Title: grsp-1, Glycine Rich Secreted Protein in Caenorhabditis elegans

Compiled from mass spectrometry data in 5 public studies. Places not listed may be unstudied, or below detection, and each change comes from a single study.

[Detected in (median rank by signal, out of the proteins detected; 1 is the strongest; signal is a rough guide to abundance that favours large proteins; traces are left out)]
• whole body: #2400 of 5100 (3 studies, 2400 to 2600)
• whole animal: #3400 of 5200 (2 studies, 3000 to 3700)

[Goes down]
• whole adult C. elegans worms | day 15 vs day 1 of adulthood, wild type | quantified only in WT day 1 (n=4)